**RH10820p (CG12170) in Drosophila melanogaster [Q8IGI4]**

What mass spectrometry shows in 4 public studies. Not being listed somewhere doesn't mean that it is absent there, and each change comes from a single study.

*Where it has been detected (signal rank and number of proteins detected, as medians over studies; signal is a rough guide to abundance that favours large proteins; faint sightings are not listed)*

head — rank 1900 of 5300 (1 study)
whole body — rank 2100 of 3100 (1 study)
S2R+ cells — rank 2400 of 4200 (1 study)

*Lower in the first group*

indirect flight muscles of adult Drosophila melanogaster | salm knockdown vs wild type | 1.6x (n=2)

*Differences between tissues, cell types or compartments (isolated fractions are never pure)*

Drosophila melanogaster | jump muscle vs flight muscle | 2.8x lower (n=2)